## Proteins in human fingertip amputation wound fluid collected during regeneration (rows 1–377 of 754)

People with fingertip amputations were treated with a silicone finger cap that has a puncturable reservoir, from which wound fluid was drawn at intervals while the tip regenerated. Clinicians split healing into four phases: coagulation, hypergranulation, proliferation and epithelialization. This list combines fluid from several of these phases. Proteins were separated on a gel, digested and identified by mass spectrometry, and abundance was estimated from spectrum counts.

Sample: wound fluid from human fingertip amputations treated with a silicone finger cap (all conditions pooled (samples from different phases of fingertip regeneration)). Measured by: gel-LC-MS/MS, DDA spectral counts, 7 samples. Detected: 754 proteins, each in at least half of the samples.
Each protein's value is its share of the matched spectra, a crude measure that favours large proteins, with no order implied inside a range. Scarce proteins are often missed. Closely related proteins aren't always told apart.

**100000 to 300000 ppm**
gene_name	name
ALB	Albumin

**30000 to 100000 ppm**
gene	protein
A2M	Alpha-2-macroglobulin
C3	Complement C3
TF	Serotransferrin

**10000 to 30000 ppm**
gene_or_accession	protein_name
APOB	Apolipoprotein B-100
C4A	Complement C4-A
FGB	Fibrinogen beta chain
FGG	Fibrinogen gamma chain
HBA1	Hemoglobin subunit alpha
HBB	Hemoglobin subunit beta
HP	Haptoglobin
HPX	Hemopexin
IGHG2	Immunoglobulin heavy constant gamma 2
LTF	Lactotransferrin
P0DOX5	Immunoglobulin gamma-1 heavy chain
P0DOX7	Immunoglobulin kappa light chain
SERPINA1	Alpha-1-antitrypsin

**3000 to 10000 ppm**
gene	description
A1BG	Alpha-1B-glycoprotein
ACTB	Actin, cytoplasmic 1
ACTN1	Alpha-actinin-1
APOA1	Apolipoprotein A-I
C4BPA	C4b-binding protein alpha chain
C5	Complement C5
CA1	Carbonic anhydrase 1
CFB	Complement factor B
CFH	Complement factor H
CP	Ceruloplasmin
FGA	Fibrinogen alpha chain
FN1	Fibronectin
GC	Vitamin D-binding protein
H4C1	Histone H4
HBD	Hemoglobin subunit delta
IGHA1	Immunoglobulin heavy constant alpha 1
IGHM	Immunoglobulin heavy constant mu
ITIH1	Inter-alpha-trypsin inhibitor heavy chain H1
ITIH4	Inter-alpha-trypsin inhibitor heavy chain H4
KRT1	Keratin, type II cytoskeletal 1
KRT10	Keratin, type I cytoskeletal 10
KRT14	Keratin, type I cytoskeletal 14
KRT6A	Keratin, type II cytoskeletal 6A
KRT9	Keratin, type I cytoskeletal 9
LCP1	Plastin-2
MPO	Myeloperoxidase
P0DOX8	Immunoglobulin lambda-1 light chain
PLG	Plasminogen
S100A8	Protein S100-A8
S100A9	Protein S100-A9
SERPINA3	Alpha-1-antichymotrypsin
SERPINC1	Antithrombin-III
SERPING1	Plasma protease C1 inhibitor
TTR	Transthyretin

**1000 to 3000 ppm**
gene	protein_name
ACTN4	Alpha-actinin-4
AFM	Afamin
AGT	Angiotensinogen
AHSG	Alpha-2-HS-glycoprotein
AMBP	Protein AMBP
ANXA1	Annexin A1
ANXA3	Annexin A3
APOA4	Apolipoprotein A-IV
APOD	Apolipoprotein D
APOE	Apolipoprotein E
APOH	Beta-2-glycoprotein 1
AZGP1	Zinc-alpha-2-glycoprotein
AZU1	Azurocidin
BPI	Bactericidal permeability-increasing protein
C1R	Complement C1r subcomponent
C1S	Complement C1s subcomponent
C6	Complement component C6
C7	Complement component C7
C9	Complement component C9
CA2	Carbonic anhydrase 2
CAMP	Cathelicidin antimicrobial peptide
CAP1	Adenylyl cyclase-associated protein 1
CAT	Catalase
COL6A3	Collagen alpha-3(VI) chain
COMP	Cartilage oligomeric matrix protein
DEFA3	Neutrophil defensin 3
ELANE	Neutrophil elastase
ENO1	Alpha-enolase
F2	Prothrombin
FABP5	Fatty acid-binding protein 5
FLNA	Filamin-A
GAPDH	Glyceraldehyde-3-phosphate dehydrogenase
GPI	Glucose-6-phosphate isomerase
GSN	Gelsolin
H2BC5	Histone H2B type 1-D
H3C1	Histone H3.1
HRG	Histidine-rich glycoprotein
HSPA8	Heat shock cognate 71 kDa protein
HSPG2	Basement membrane-specific heparan sulfate proteoglycan core protein
IGHG3	Immunoglobulin heavy constant gamma 3
IGHG4	Immunoglobulin heavy constant gamma 4
IGHV4-39	Immunoglobulin heavy variable 4-39
IGKV3-20	Immunoglobulin kappa variable 3-20
IGLC2	Immunoglobulin lambda constant 2
ITGAM	Integrin alpha-M
ITIH2	Inter-alpha-trypsin inhibitor heavy chain H2
KNG1	Kininogen-1
KRT16	Keratin, type I cytoskeletal 16
KRT17	Keratin, type I cytoskeletal 17
KRT2	Keratin, type II cytoskeletal 2 epidermal
KRT5	Keratin, type II cytoskeletal 5
LCN2	Neutrophil gelatinase-associated lipocalin
LDHA	L-lactate dehydrogenase A chain
LTA4H	Leukotriene A-4 hydrolase
LUM	Lumican
MMP9	Matrix metalloproteinase-9
MSN	Moesin
MYH9	Myosin-9
ORM1	Alpha-1-acid glycoprotein 1
ORM2	Alpha-1-acid glycoprotein 2
P0DOX2	Immunoglobulin alpha-2 heavy chain
PFN1	Profilin-1
PGD	6-phosphogluconate dehydrogenase, decarboxylating
PGK1	Phosphoglycerate kinase 1
PKM	Pyruvate kinase PKM
PNP	Purine nucleoside phosphorylase
PON1	Serum paraoxonase/arylesterase 1
POSTN	Periostin
PRDX2	Peroxiredoxin-2
PYGL	Glycogen phosphorylase, liver form
RBP4	Retinol-binding protein 4
SERPINB1	Leukocyte elastase inhibitor
SERPINB3	Serpin B3
SERPIND1	Heparin cofactor 2
SERPINF1	Pigment epithelium-derived factor
SERPINF2	Alpha-2-antiplasmin
SLC4A1	Band 3 anion transport protein
SPTA1	Spectrin alpha chain, erythrocytic 1
SPTB	Spectrin beta chain, erythrocytic
TKT	Transketolase
TPI1	Triosephosphate isomerase
VCL	Vinculin
VTN	Vitronectin
YWHAZ	14-3-3 protein zeta/delta

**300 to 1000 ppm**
gene_name	description
ACTA1	Actin, alpha skeletal muscle
ACTR3	Actin-related protein 3
ALAD	Delta-aminolevulinic acid dehydratase
ALDOA	Fructose-bisphosphate aldolase A
ANK1	Ankyrin-1
ANPEP	Aminopeptidase N
ANXA2	Annexin A2
ANXA5	Annexin A5
ANXA6	Annexin A6
APCS	Serum amyloid P-component
APOA2	Apolipoprotein A-II
APOC1	Apolipoprotein C-I
APOL1	Apolipoprotein L1
APOM	Apolipoprotein M
ARF1	ADP-ribosylation factor 1
ARG1	Arginase-1
ARHGDIB	Rho GDP-dissociation inhibitor 2
ARPC2	Actin-related protein 2/3 complex subunit 2
ATRN	Attractin
BLVRB	Flavin reductase (NADPH)
BPGM	Bisphosphoglycerate mutase
C1QA	Complement C1q subcomponent subunit A
C1QB	Complement C1q subcomponent subunit B
C1QC	Complement C1q subcomponent subunit C
C2	Complement C2
C4B	Complement C4-B
C8A	Complement component C8 alpha chain
C8B	Complement component C8 beta chain
C8G	Complement component C8 gamma chain
CAPN1	Calpain-1 catalytic subunit
CAPZB	F-actin-capping protein subunit beta
CASP14	Caspase-14
CD5L	CD5 antigen-like
CFHR1	Complement factor H-related protein 1
CFI	Complement factor I
CFL1	Cofilin-1
CHI3L1	Chitinase-3-like protein 1
CLEC3B	Tetranectin
CLIC1	Chloride intracellular channel protein 1
CLTC	Clathrin heavy chain 1
CLU	Clusterin
COL12A1	Collagen alpha-1(XII) chain
COL1A1	Collagen alpha-1(I) chain
COL1A2	Collagen alpha-2(I) chain
COL3A1	Collagen alpha-1(III) chain
COL6A1	Collagen alpha-1(VI) chain
CORO1A	Coronin-1A
COTL1	Coactosin-like protein
CPN2	Carboxypeptidase N subunit 2
CTSG	Cathepsin G
CYBB	NADPH oxidase 2
CYRIB	CYFIP-related Rac1 interactor B
DSP	Desmoplakin
ECM1	Extracellular matrix protein 1
EEF2	Elongation factor 2
F12	Coagulation factor XII
F13B	Coagulation factor XIII B chain
FBLN1	Fibulin-1
FCN3	Ficolin-3
G6PD	Glucose-6-phosphate 1-dehydrogenase
GCA	Grancalcin
GDI2	Rab GDP dissociation inhibitor beta
GPLD1	Phosphatidylinositol-glycan-specific phospholipase D
GPX3	Glutathione peroxidase 3
GSTO1	Glutathione S-transferase omega-1
GSTP1	Glutathione S-transferase P
H2AC7	Histone H2A type 1-D
HABP2	Factor VII-activating protease
HBG2	Hemoglobin subunit gamma-2
HPR	Haptoglobin-related protein
HPRT1	Hypoxanthine-guanine phosphoribosyltransferase
HSP90AA1	Heat shock protein HSP 90-alpha
HSPA1A	Heat shock 70 kDa protein 1A
HSPA5	Endoplasmic reticulum chaperone BiP
IGFALS	Insulin-like growth factor-binding protein complex acid labile subunit
IGHV1-69D	Immunoglobulin heavy variable 1-69D
IGHV3-15	Immunoglobulin heavy variable 3-15
IGHV3-23	Immunoglobulin heavy variable 3-23
IGHV3-49	Immunoglobulin heavy variable 3-49
IGHV3-7	Immunoglobulin heavy variable 3-7
IGHV3-72	Immunoglobulin heavy variable 3-72
IGHV3-74	Immunoglobulin heavy variable 3-74
IGHV3-9	Immunoglobulin heavy variable 3-9
IGHV5-51	Immunoglobulin heavy variable 5-51
IGHV6-1	Immunoglobulin heavy variable 6-1
IGKV1-27	Immunoglobulin kappa variable 1-27
IGKV1-6	Immunoglobulin kappa variable 1-6
IGKV2D-30	Immunoglobulin kappa variable 2D-30
IGKV3-11	Immunoglobulin kappa variable 3-11
IGKV3-7	Probable non-functional immunoglobulin kappa variable 3-7
IGKV4-1	Immunoglobulin kappa variable 4-1
IGLV3-9	Immunoglobulin lambda variable 3-9
IQGAP1	Ras GTPase-activating-like protein IQGAP1
ITGB2	Integrin beta-2
ITIH3	Inter-alpha-trypsin inhibitor heavy chain H3
JCHAIN	Immunoglobulin J chain
KLKB1	Plasma kallikrein
KRT6B	Keratin, type II cytoskeletal 6B
LDHB	L-lactate dehydrogenase B chain
LPA	Apolipoprotein(a)
LRG1	Leucine-rich alpha-2-glycoprotein
LYZ	Lysozyme C
MDH1	Malate dehydrogenase, cytoplasmic
MMP1	Interstitial collagenase
MMP8	Neutrophil collagenase
MNDA	Myeloid cell nuclear differentiation antigen
NAMPT	Nicotinamide phosphoribosyltransferase
NME2	Nucleoside diphosphate kinase B
OLFM4	Olfactomedin-4
P0DOX3	Immunoglobulin delta heavy chain
P4HB	Protein disulfide-isomerase
PARK7	Parkinson disease protein 7
PCOLCE	Procollagen C-endopeptidase enhancer 1
PGAM1	Phosphoglycerate mutase 1
PGLYRP1	Peptidoglycan recognition protein 1
PGLYRP2	N-acetylmuramoyl-L-alanine amidase
PLTP	Phospholipid transfer protein
PPIA	Peptidyl-prolyl cis-trans isomerase A
PPIB	Peptidyl-prolyl cis-trans isomerase B
PRDX1	Peroxiredoxin-1
PRDX6	Peroxiredoxin-6
PROS1	Vitamin K-dependent protein S
PRTN3	Myeloblastin
PSMA1	Proteasome subunit alpha type-1
PSMA4	Proteasome subunit alpha type-4
PSMA7	Proteasome subunit alpha type-7
PSMB1	Proteasome subunit beta type-1
PTPRC	Receptor-type tyrosine-protein phosphatase C
QSOX1	Sulfhydryl oxidase 1
RAC2	Ras-related C3 botulinum toxin substrate 2
RHOA	Transforming protein RhoA
RNASE3	Eosinophil cationic protein
S100A11	Protein S100-A11
SAA4	Serum amyloid A-4 protein
SELENBP1	Methanethiol oxidase
SERPINA4	Kallistatin
SERPINA5	Plasma serine protease inhibitor
SERPINA6	Corticosteroid-binding globulin
SERPINA7	Thyroxine-binding globulin
SERPINB10	Serpin B10
SERPINB12	Serpin B12
SFN	14-3-3 protein sigma
SPTAN1	Spectrin alpha chain, non-erythrocytic 1
STOM	Stomatin
TALDO1	Transaldolase
TGFBI	Transforming growth factor-beta-induced protein ig-h3
TGM3	Protein-glutamine gamma-glutamyltransferase E
THBS1	Thrombospondin-1
TLN1	Talin-1
TNC	Tenascin
TUBA1C	Tubulin alpha-1C chain
UBA52	Ubiquitin-ribosomal protein eL40 fusion protein
VCP	Transitional endoplasmic reticulum ATPase
VIM	Vimentin
VWF	von Willebrand factor
WDR1	WD repeat-containing protein 1
YWHAB	14-3-3 protein beta/alpha
YWHAE	14-3-3 protein epsilon

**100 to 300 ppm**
gene	description
ACTR2	Actin-related protein 2
ANXA4	Annexin A4
APEH	Acylamino-acid-releasing enzyme
ARHGDIA	Rho GDP-dissociation inhibitor 1
ARPC1B	Actin-related protein 2/3 complex subunit 1B
ARPC3	Actin-related protein 2/3 complex subunit 3
ARPC4	Actin-related protein 2/3 complex subunit 4
BCHE	Cholinesterase
CALR	Calreticulin
CAND1	Cullin-associated NEDD8-dissociated protein 1
CAPG	Macrophage-capping protein
CAPNS1	Calpain small subunit 1
CAPZA1	F-actin-capping protein subunit alpha-1
CD14	Monocyte differentiation antigen CD14
CD163	Scavenger receptor cysteine-rich type 1 protein M130
CDA	Cytidine deaminase
CDC42	Cell division control protein 42 homolog
CEACAM8	Cell adhesion molecule CEACAM8
CFD	Complement factor D
CHIT1	Chitotriosidase-1
COL15A1	Collagen alpha-1(XV) chain
CPB2	Carboxypeptidase B2
CRISP3	Cysteine-rich secretory protein 3
CST3	Cystatin-C
CSTA	Cystatin-A
DDT	D-dopachrome decarboxylase
DSG1	Desmoglein-1
EEF1A1	Elongation factor 1-alpha 1
EFEMP1	EGF-containing fibulin-like extracellular matrix protein 1
EFHD2	EF-hand domain-containing protein D2
FLG2	Filaggrin-2
GGH	Gamma-glutamyl hydrolase
GNAI2	Guanine nucleotide-binding protein G(i) subunit alpha-2
GNB1	Guanine nucleotide-binding protein G(I)/G(S)/G(T) subunit beta-1
HGFAC	Hepatocyte growth factor activator serine protease
HK3	Hexokinase-3
HSP90AB1	Heat shock protein HSP 90-beta
IGHV1-18	Immunoglobulin heavy variable 1-18
IGHV3-38	Probable non-functional immunoglobulin heavy variable 3-38
IGHV4-28	Immunoglobulin heavy variable 4-28
IGKV1-33	Immunoglobulin kappa variable 1-33
IGKV3D-15	Immunoglobulin kappa variable 3D-15
IGLV1-47	Immunoglobulin lambda variable 1-47
IGLV3-10	Immunoglobulin lambda variable 3-10
LAMC1	Laminin subunit gamma-1
LBP	Lipopolysaccharide-binding protein
LGALS3	Galectin-3
LGALS3BP	Galectin-3-binding protein
MACROH2A1	Core histone macro-H2A.1
MDH2	Malate dehydrogenase, mitochondrial
MGAM	Maltase-glucoamylase
MYL6	Myosin light polypeptide 6
PADI4	Protein-arginine deiminase type-4
PEBP1	Phosphatidylethanolamine-binding protein 1
PGLS	6-phosphogluconolactonase
PITHD1	PITH domain-containing protein 1
POTEF	POTE ankyrin domain family member F
PSMA2	Proteasome subunit alpha type-2
PSMA3	Proteasome subunit alpha type-3
PSMA6	Proteasome subunit alpha type-6
PSMB2	Proteasome subunit beta type-2
PSMB3	Proteasome subunit beta type-3
PSMB4	Proteasome subunit beta type-4
PSMB5	Proteasome subunit beta type-5
PSME2	Proteasome activator complex subunit 2
PZP	Pregnancy zone protein
RNH1	Ribonuclease inhibitor
S100A12	Protein S100-A12
S100A4	Protein S100-A4
S100A6	Protein S100-A6
S100A7	Protein S100-A7
S100P	Protein S100-P
SERPINA12	Serpin A12
SPTBN1	Spectrin beta chain, non-erythrocytic 1
TAGLN2	Transgelin-2
TIMP1	Metalloproteinase inhibitor 1
TUBB	Tubulin beta chain
UBA1	Ubiquitin-like modifier-activating enzyme 1
UBE2V1	Ubiquitin-conjugating enzyme E2 variant 1
UGP2	UTP--glucose-1-phosphate uridylyltransferase
VCAN	Versican core protein
YWHAG	14-3-3 protein gamma
YWHAH	14-3-3 protein eta
YWHAQ	14-3-3 protein theta

Wound fluid closely resembles plasma, so albumin, complement factors, transferrin, alpha-2-macroglobulin, immunoglobulins, fibrinogen chains and apolipoproteins rank highest. Hemoglobin chains and carbonic anhydrase 1 show that red cells or blood leaked into the fluid. Neutrophil proteins (myeloperoxidase, S100-A8/A9, lactotransferrin, integrin alpha-M) point to inflammatory cells, and epidermal keratins, including keratin 9 of palm and sole skin, point to the surrounding skin. Values are each protein's share of all spectra counted, not absolute amounts.